**PF3D7_1212400, Tetratricopeptide repeat protein, putative, Plasmodium falciparum**

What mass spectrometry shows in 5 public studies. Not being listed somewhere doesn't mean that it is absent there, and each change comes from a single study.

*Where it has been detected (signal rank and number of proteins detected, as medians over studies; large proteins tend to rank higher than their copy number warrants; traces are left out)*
  gametocytes: no. 1200 of 4300 (1 study)
  cultured cells: no. 1500 of 3800 (2 studies, 1100 to 1900)
  stage V gametocytes: no. 1300 of 2300 (1 study)
  asexual blood stage (Plasmodium falciparum with Homo sapiens): no. 2200 of 5900 (1 study)

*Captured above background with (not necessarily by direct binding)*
  rapalog-induced miniTurbo recruitment to PfVAP vs no rapalog, in streptavidin pull-downs from Plasmodium falciparum 3D7 blood-stage parasites expressing 2xFKBP-PfVAP and FRB-miniTurbo: 3.7× (n=3)